P12069 (Lysozyme C-3) in Sus scrofa

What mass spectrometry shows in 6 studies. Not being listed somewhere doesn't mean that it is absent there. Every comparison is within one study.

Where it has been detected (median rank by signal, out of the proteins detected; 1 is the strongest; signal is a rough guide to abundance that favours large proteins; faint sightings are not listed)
  kidney: rank 200 of 3300 (1 study)
  articular cartilage: rank 100 of 520 (1 study)
  glomerulus: rank 320 of 1400 (1 study)
  breast: rank 1100 of 2200 (1 study)
  sperm: rank 1100 of 1800 (1 study)
  heart: rank 1600 of 2400 (1 study)